# Bacteroides thetaiotaomicron 2-C-methyl-D-erythritol 2,4-cyclodiphosphate synthase (ispF) [Q8A0Y7]

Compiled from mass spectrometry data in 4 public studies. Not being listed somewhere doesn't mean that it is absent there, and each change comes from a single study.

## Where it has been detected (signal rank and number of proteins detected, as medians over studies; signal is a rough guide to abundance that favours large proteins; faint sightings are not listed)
- cultured cells | #1000 of 1900 (4 studies, 860 to 1200)
- cultured cells (Bacteroides thetaiotaomicron with Agathobacter rectalis) | #1000 of 2000 (1 study)

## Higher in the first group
- Bacteroides thetaiotaomicron VPI-5482 cultures in minimal medium | egg-white protein vs glucose as sole carbon source | 2.9-fold (n=3)